**Rattus norvegicus Dusp29 – Dual specificity phosphatase 29**

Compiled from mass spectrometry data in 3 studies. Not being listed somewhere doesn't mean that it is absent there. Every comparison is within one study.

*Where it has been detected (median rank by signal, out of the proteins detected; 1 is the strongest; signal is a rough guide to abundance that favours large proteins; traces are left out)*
  plantaris muscle  #660 of 1100 (1 study)
  skeletal muscle  #1100 of 2600 (2 studies, 730 to 1400)

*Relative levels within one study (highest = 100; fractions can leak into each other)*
  skeletal muscle 100, testis 6

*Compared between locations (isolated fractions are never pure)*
  Rattus norvegicus; skeletal muscle vs heart: quantified only in muscle (n=8, technical repeats)
  Rattus norvegicus; leg muscle vs kidney: quantified only in leg muscle (n=4)